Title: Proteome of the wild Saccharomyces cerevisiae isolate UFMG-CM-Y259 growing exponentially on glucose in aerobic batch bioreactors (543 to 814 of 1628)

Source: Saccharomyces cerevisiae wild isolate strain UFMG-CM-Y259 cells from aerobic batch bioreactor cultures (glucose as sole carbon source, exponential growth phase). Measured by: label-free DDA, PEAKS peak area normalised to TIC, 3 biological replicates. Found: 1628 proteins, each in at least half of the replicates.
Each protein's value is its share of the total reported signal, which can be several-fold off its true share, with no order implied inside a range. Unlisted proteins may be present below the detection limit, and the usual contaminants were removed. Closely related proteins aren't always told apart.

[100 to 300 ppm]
- (R,R)-butanediol dehydrogenase (BDH1) [P39714]
- T-complex protein 1 subunit beta (CCT2) [P39076]
- Mitochondrial carnitine carrier (CRC1) [Q12289]
- Medium-chain fatty acid ethyl ester synthase/esterase 2 (EHT1) [P38295]
- Glutathione reductase (GLR1) [P41921]
- Glycerol-3-phosphate dehydrogenase [NAD(+)] 2, mitochondrial (GPD2) [P41911]
- 3'(2'),5'-bisphosphate nucleotidase (MET22) [P32179]
- Rotenone-insensitive NADH-ubiquinone oxidoreductase, mitochondrial (NDI1) [P32340]
- Nuclear GTP-binding protein NUG1 (NUG1) [P40010]
- Proteasome subunit alpha type-4 (PRE6) [P40303]
- Proteasome subunit alpha type-2 (PRE8) [P23639]
- Pre-mRNA-splicing factor ATP-dependent RNA helicase PRP43 (PRP43) [P53131]
- Ribonucleoside-diphosphate reductase large chain 1 (RNR1) [P21524]
- Translocation protein SEC72 (SEC72) [P39742]
- Serine hydroxymethyltransferase, mitochondrial (SHM1) [P37292]
- Eukaryotic translation initiation factor eIF-1 (SUI1) [P32911]
- Eukaryotic translation initiation factor 6 (TIF6) [Q12522]

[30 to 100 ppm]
- Adenine deaminase (AAH1) [P53909]
- Actin-binding protein (ABP1) [P15891]
- Bifunctional purine biosynthesis protein ADE16 (ADE16) [P54113]
- Phosphoribosylglycinamide formyltransferase (ADE8) [P04161]
- Alanine--glyoxylate aminotransferase 1 (AGX1) [P43567]
- Hsp90 co-chaperone AHA1 (AHA1) [Q12449]
- Probable electron transfer flavoprotein subunit alpha, mitochondrial (AIM45) [Q12480]
- D-arabinono-1,4-lactone oxidase (ALO1) [P54783]
- Adenine phosphoribosyltransferase 1 (APT1) [P49435]
- Actin-related protein 2/3 complex subunit 1 (ARC40) [P38328]
- ADP-ribosylation factor 2 (ARF2) [P19146]
- Chorismate mutase (ARO7) [P32178]
- ATP synthase subunit epsilon, mitochondrial (ATP15) [P21306]
- ATP synthase subunit 4, mitochondrial (ATP4) [P05626]
- GTPase-activating protein BEM2/IPL2 (BEM2) [P39960]
- Glucan 1,3-beta-glucosidase (BGL2) [P15703]
- Ribosome biogenesis protein BMS1 (BMS1) [Q08965]
- Kynurenine 3-monooxygenase (BNA4) [P38169]
- Ribosome biogenesis protein BRX1 (BRX1) [Q08235]
- Carnitine O-acetyltransferase, mitochondrial (CAT2) [P32796]
- Cell division control protein 12 (CDC12) [P32468]
- Cell division control protein 3 (CDC3) [P32457]
- Chitin biosynthesis protein CHS5 (CHS5) [Q12114]
- Proteasome-interacting protein CIC1 (CIC1) [P38779]
- Probable electron transfer flavoprotein subunit beta (CIR1) [P42940]
- Citrate synthase, peroxisomal (CIT2) [P08679]
- Casein kinase II subunit alpha' (CKA2) [P19454]
- Cytochrome c oxidase subunit 7, mitochondrial (COX7) [P10174]
- Peptidyl-prolyl cis-trans isomerase D (CPR5) [P35176]
- Exportin-1 (CRM1) [P30822]
- Cytochrome b5 (CYB5) [P40312]
- Dihydroxyacetone kinase 1 (DAK1) [P54838]
- ATP-dependent RNA helicase DBP3 (DBP3) [P20447]
- ATP-dependent RNA helicase DBP5 (DBP5) [P20449]
- Dimethyladenosine transferase (DIM1) [P41819]
- Diphthine methyl ester synthase (DPH5) [P32469]
- Ubiquitin domain-containing protein DSK2 (DSK2) [P48510]
- Transcription elongation factor S-II (DST1) [P07273]
- EH domain-containing and endocytosis protein 1 (EDE1) [P34216]
- Protein-lysine N-methyltransferase EFM5 (EFM5) [P53200]
- Eisosome protein 1 (EIS1) [Q05050]
- Elongator complex protein 3 (ELP3) [Q02908]
- ER membrane protein complex subunit 5 (EMC5) [P40540]
- Endosomal protein P24B (EMP24) [P32803]
- Essential for maintenance of the cell wall protein 1 (EMW1) [P42842]
- Essential nuclear protein 1 (ENP1) [P38333]
- Ribosome biogenesis protein ERB1 (ERB1) [Q04660]
- Ergosterol biosynthetic protein 28 (ERG28) [P40030]
- Delta(7)-sterol 5(6)-desaturase ERG3 (ERG3) [P32353]
- Phosphomevalonate kinase (ERG8) [P24521]
- Long-chain-fatty-acid--CoA ligase 4 (FAA4) [P47912]
- Adenylate kinase isoenzyme 6 homolog FAP7 (FAP7) [Q12055]
- Purine-cytosine permease FCY2 (FCY2) [P17064]
- Iron transport multicopper oxidase FET3 (FET3) [P38993]
- GTP cyclohydrolase 1 (FOL2) [P51601]
- FK506-binding protein 4 (FPR4) [Q06205]
- Fumarate reductase 1 (FRD1) [P32614]
- Sideroflexin FSF1 (FSF1) [Q12029]
- Family of serine hydrolases 1 (FSH1) [P38777]
- 1,3-beta-glucanosyltransferase GAS5 (GAS5) [Q08193]
- Translation initiation factor eIF2B subunit beta (GCD7) [P32502]
- Protein GCN20 (GCN20) [P43535]
- Guanosine-diphosphatase (GDA1) [P32621]
- Rab GDP-dissociation inhibitor (GDI1) [P39958]
- ADP-ribosylation factor-binding protein GGA2 (GGA2) [P38817]
- Mitochondrial GTP/GDP carrier protein 1 (GGC1) [P38988]
- Serine/threonine-protein phosphatase PP1-2 (GLC7) [P32598]
- Glucokinase-1 (GLK1) [P17709]
- Glyoxalase I (GLO1) [P50107]
- Glutathione peroxidase-like peroxiredoxin 2 (GPX2) [P38143]
- NADPH-dependent methylglyoxal reductase GRE2 (GRE2) [Q12068]
- NADPH-dependent aldose reductase GRE3 (GRE3) [P38715]
- Glutamate--cysteine ligase (GSH1) [P32477]
- Putative nitroreductase HBN1 (HBN1) [Q96VH4]
- Elongation factor 3B (HEF3) [P53978]
- 5-aminolevulinate synthase, mitochondrial (HEM1) [P09950]
- Uroporphyrinogen decarboxylase (HEM12) [P32347]
- 1-(5-phosphoribosyl)-5-[(5-phosphoribosylamino)methylideneamino] imidazole-4-carboxamide isomerase (HIS6) [P40545]
- Protein HMF1 (HMF1) [P40037]
- D-amino-acid N-acetyltransferase HPA3 (HPA3) [P39979]
- Heat shock protein 104 (HSP104) [P31539]
- Low-affinity glucose transporter HXT1 (HXT1) [P32465]
- Protein ISD11 (ISD11) [Q6Q560]
- Importin subunit beta-1 (KAP95) [Q06142]
- Dihydrolipoyllysine-residue succinyltransferase component of 2-oxoglutarate dehydrogenase complex, mitochondrial (KGD2) [P19262]
- Glycolipid 2-alpha-mannosyltransferase (KRE2) [P27809]
- RNA cytidine acetyltransferase (KRE33) [P53914]
- Alpha-1,2 mannosyltransferase KTR1 (KTR1) [P27810]
- Serine palmitoyltransferase 1 (LCB1) [P25045]
- 2-isopropylmalate synthase 2, mitochondrial (LEU9) [Q12166]
- Succinate--CoA ligase [ADP-forming] subunit beta, mitochondrial (LSC2) [P53312]
- LSM complex subunit LSM6 (LSM6) [Q06406]
- Protein LTV1 (LTV1) [P34078]
- Protein MAK16 (MAK16) [P10962]
- Ribosome biogenesis protein MAK21 (MAK21) [Q12176]
- Methionine aminopeptidase 2 (MAP2) [P38174]
- Metacaspase-1 (MCA1) [Q08601]
- Protein kinase MCK1 (MCK1) [P21965]
- Malate dehydrogenase, peroxisomal (MDH3) [P32419]
- DnaJ homolog 1, mitochondrial (MDJ1) [P35191]
- Uroporphyrinogen-III C-methyltransferase (MET1) [P36150]
- Phosphoadenosine phosphosulfate reductase (MET16) [P18408]
- Homoserine O-acetyltransferase (MET2) [P08465]
- MICOS complex subunit MIC19 (MIC19) [P43594]
- Post-transcriptional regulator MKT1 (MKT1) [P40850]
- Probable alpha-1,6-mannosyltransferase MNN11 (MNN11) [P46985]
- Alpha-1,2-mannosyltransferase MNN2 (MNN2) [P38069]
- Mannan polymerase complexes subunit MNN9 (MNN9) [P39107]
- Large ribosomal subunit protein bL12m (MNP1) [P53163]
- Uncharacterized protein MRP8 (MRP8) [P35719]
- Putative aldehyde dehydrogenase-like protein YHR039C (MSC7) [P38694]
- ATP-dependent RNA helicase MSS116, mitochondrial (MSS116) [P15424]
- Methylenetetrahydrofolate dehydrogenase [NAD(+)] (MTD1) [Q02046]
- Nuclear polyadenylated RNA-binding protein NAB2 (NAB2) [P32505]
- Nuclear polyadenylated RNA-binding protein 3 (NAB3) [P38996]
- N-terminal acetyltransferase A complex subunit NAT1 (NAT1) [P12945]
- Cysteine desulfurase, mitochondrial (NFS1) [P25374]
- NGG1-interacting factor 3 (NIF3) [P53081]
- Nucleolar GTP-binding protein 2 (NOG2) [P53742]
- Nucleolar protein 12 (NOP12) [Q08208]
- Ribosome biogenesis protein NSA2 (NSA2) [P40078]
- Mitochondrial 2-oxodicarboxylate carrier 2 (ODC2) [Q99297]
- Presequence translocated-associated motor subunit PAM17, mitochondrial (PAM17) [P36147]
- Protease B inhibitor 2 (PBI2) [P0CT04]
- Phosphoenolpyruvate carboxykinase (ATP) (PCK1) [P10963]
- Phosphatidylinositol transfer protein PDR16 (PDR16) [P53860]
- Pleiotropic ABC efflux transporter of multiple drugs (PDR5) [P33302]
- Pyridoxamine 5'-phosphate oxidase (PDX3) [P38075]
- Protein PET10 (PET10) [P36139]
- Peroxisomal membrane protein PMP27 (PEX11) [Q12462]
- Profilin (PFY1) [P07274]
- Plasma membrane-associated coenzyme Q6 reductase PGA3 (PGA3) [Q12746]
- Phosphoglucomutase 2 (PGM2) [P37012]
- Prohibitin-2 (PHB2) [P50085]
- 4-nitrophenylphosphatase (PHO13) [P19881]
- Dolichyl-phosphate-mannose--protein mannosyltransferase 2 (PMT2) [P31382]
- Nicotinamidase (PNC1) [P53184]
- Pre-rRNA-processing protein PNO1 (PNO1) [Q99216]
- Probable proteasome subunit alpha type-7 (PRE10) [P21242]
- Proteasome subunit beta type-5 (PRE2) [P30656]
- Proteasome subunit beta type-1 (PRE3) [P38624]
- Proteasome subunit alpha type-3 (PRE9) [P23638]
- Gamma-glutamyl phosphate reductase (PRO2) [P54885]
- Pyrroline-5-carboxylate reductase (PRO3) [P32263]
- Ribose-phosphate pyrophosphokinase 5 (PRS5) [Q12265]
- Pumilio homology domain family member 6 (PUF6) [Q04373]
- Proteasome subunit alpha type-5 (PUP2) [P32379]
- tRNA pseudouridine synthase 1 (PUS1) [Q12211]
- tRNA pseudouridine synthase 4 (PUS4) [P48567]
- Delta-1-pyrroline-5-carboxylate dehydrogenase, mitochondrial (PUT2) [P07275]
- Periodic tryptophan protein 1 (PWP1) [P21304]
- Pyruvate carboxylase 2 (PYC2) [P32327]
- Cytochrome b-c1 complex subunit 10, mitochondrial (QCR10) [P37299]
- Cytochrome b-c1 complex subunit 8, mitochondrial (QCR8) [P08525]
- Ribosome-interacting GTPase 1 (RBG1) [P39729]
- GTP-binding protein RHO3 (RHO3) [Q00245]
- GTP-binding protein RHO5 (RHO5) [P53879]
- Cytochrome b-c1 complex subunit Rieske, mitochondrial (RIP1) [P08067]
- Ribose-5-phosphate isomerase (RKI1) [Q12189]
- Ribosome biogenesis protein RLP24 (RLP24) [Q07915]
- Ribosome biogenesis protein RLP7 (RLP7) [P40693]
- DNA-directed RNA polymerase I subunit RPA49 (RPA49) [Q01080]
- DNA-directed RNA polymerases I, II, and III subunit RPABC5 (RPB10) [P22139]
- DNA-directed RNA polymerase II subunit RPB2 (RPB2) [P08518]
- DNA-directed RNA polymerases I, II, and III subunit RPABC3 (RPB8) [P20436]
- DNA-directed RNA polymerases I, II, and III subunit RPABC4 (RPC10) [P40422]
- DNA-directed RNA polymerases I and III subunit RPAC2 (RPC19) [P28000]
- Ribulose-phosphate 3-epimerase (RPE1) [P46969]
- Large ribosomal subunit protein eL13B (RPL13B) [P40212]
- Large ribosomal subunit protein eL24B (RPL24B) [P24000]
- Large ribosomal subunit protein eL36A (RPL36A) [P05745]
- Large ribosomal subunit protein uL6A (RPL9A) [P05738]
- 26S proteasome regulatory subunit RPN10 (RPN10) [P38886]
- Ubiquitin carboxyl-terminal hydrolase RPN11 (RPN11) [P43588]
- 26S proteasome regulatory subunit RPN7 (RPN7) [Q06103]
- DNA-directed RNA polymerase II subunit RPB1 (RPO21) [P04050]
- 26S proteasome regulatory subunit 4 homolog (RPT2) [P40327]
- 26S proteasome regulatory subunit 6B homolog (RPT3) [P33298]
- 26S proteasome subunit RPT4 (RPT4) [P53549]
- 26S proteasome regulatory subunit 6A (RPT5) [P33297]
- 26S proteasome regulatory subunit 8 homolog (RPT6) [Q01939]
- Ribosome assembly protein RRB1 (RRB1) [Q04225]
- Ribosomal RNA-processing protein 1 (RRP1) [P35178]
- Ribosomal RNA-processing protein 12 (RRP12) [Q12754]
- ATP-dependent rRNA helicase RRP3 (RRP3) [P38712]
- Regulator of ribosome biosynthesis (RRS1) [Q08746]
- Small ribosomal subunit protein mS29 (RSM23) [Q01163]
- E3 ubiquitin-protein ligase RSP5 (RSP5) [P39940]
- RuvB-like protein 1 (RVB1) [Q03940]
- RuvB-like protein 2 (RVB2) [Q12464]
- Phosphatidylinositol-3-phosphatase SAC1 (SAC1) [P32368]
- Succinate dehydrogenase [ubiquinone] iron-sulfur subunit, mitochondrial (SDH2) [P21801]
- Coatomer subunit beta (SEC26) [P41810]
- Protein transport protein SEC31 (SEC31) [P38968]
- Protein transport protein SEC61 (SEC61) [P32915]
- S-(hydroxymethyl)glutathione dehydrogenase (SFA1) [P32771]
- SED5-binding protein 3 (SFB3) [P38810]
- Succinate/fumarate mitochondrial transporter (SFC1) [P33303]
- Sedoheptulose 1,7-bisphosphatase (SHB17) [P36136]
- Protein SIS1 (SIS1) [P25294]
- Suppressor of kinetochore protein 1 (SKP1) [P52286]
- 1-acyl-sn-glycerol-3-phosphate acyltransferase (SLC1) [P33333]
- Ubiquitin-like protein SMT3 (SMT3) [Q12306]
- Protein SNQ2 (SNQ2) [P32568]
- Probable pyridoxal 5'-phosphate synthase subunit SNZ2 (SNZ2) [P53824]
- Superoxide dismutase [Mn], mitochondrial (SOD2) [P00447]
- FACT complex subunit SPT16 (SPT16) [P32558]
- Transcription elongation factor SPT5 (SPT5) [P27692]
- RNA-binding protein SRO9 (SRO9) [P25567]
- Signal recognition particle subunit SRP72 (SRP72) [P38688]
- Adenylyl cyclase-associated protein (SRV2) [P17555]
- Protein SSD1 (SSD1) [P24276]
- Sec sixty-one protein homolog (SSH1) [P38353]
- Protein SSO2 (SSO2) [P39926]
- Invertase 2 (SUC2) [P00724]
- Ceramide-binding protein SVF1 (SVF1) [Q05515]
- Importin beta SMX1 (SXM1) [Q04175]
- Eukaryotic initiation factor 4F subunit p150 (TIF4631) [P39935]
- Mitochondrial import inner membrane translocase subunit TIM10 (TIM10) [P87108]
- Mitochondrial import inner membrane translocase subunit TIM44 (TIM44) [Q01852]
- Translation machinery-associated protein 20 (TMA20) [P89886]
- Translation machinery-associated protein 46 (TMA46) [Q12000]
- Translation machinery-associated protein 7 (TMA7) [Q3E764]
- Mitochondrial import receptor subunit TOM70 (TOM70) [P07213]
- Tropomyosin-1 (TPM1) [P17536]
- tRNA (guanine(26)-N(2))-dimethyltransferase, mitochondrial (TRM1) [P15565]
- Multifunctional methyltransferase subunit TRM112 (TRM112) [P53738]
- tRNA (guanine-N(7)-)-methyltransferase (TRM8) [Q12009]
- Multifunctional tryptophan biosynthesis protein (TRP3) [P00937]
- Ribosome biogenesis protein TSR1 (TSR1) [Q07381]
- Ubiquitin-conjugating enzyme E2 1 (UBC1) [P21734]
- Ubiquitin-conjugating enzyme E2 4 (UBC4) [P15731]
- Orotate phosphoribosyltransferase 1 (URA5) [P13298]
- U3 small nucleolar RNA-associated protein 22 (UTP22) [P53254]
- U3 small nucleolar RNA-associated protein 4 (UTP4) [Q06679]
- Vacuolar protein 8 (VAC8) [P39968]
- V-type proton ATPase subunit G (VMA10) [P48836]
- V-type proton ATPase subunit F (VMA7) [P39111]
- Dolichyl-diphosphooligosaccharide--protein glycosyltransferase subunit WBP1 (WBP1) [P33767]
- Protein WHI3 (WHI3) [P34761]
- Carnitine O-acetyltransferase YAT2 (YAT2) [P40017]
- Pyridoxal phosphate homeostasis protein (YBL036C) [P38197]
- Prefoldin subunit 6 (YKE2) [P52553]
- Synaptobrevin homolog YKT6 (YKT6) [P36015]
- Mitochondrial inner membrane i-AAA protease supercomplex subunit YME1 (YME1) [P32795]
- Glucose-6-phosphate 1-epimerase (YMR099C) [Q03161]
- Alpha-ketoglutarate dehydrogenase subunit 4, mitochondrial (YMR31) [P19955]
- Uncharacterized protein YMR315W (YMR315W) [Q04869]
- Uncharacterized protein YNL134C (YNL134C) [P53912]
- Protein PBDC1 homolog (YPL225W) [Q08971]
- Aldehyde reductase YPR1 (YPR1) [Q12458]
- Ypt/Rab-type GTPase YPT7 (YPT7) [P32939]
- Ribosome biogenesis protein YTM1 (YTM1) [Q12024]
- Zinc finger chaperone ZPR1 (ZPR1) [P53303]
- Vacuolar zinc transporter ZRC1 (ZRC1) [P20107]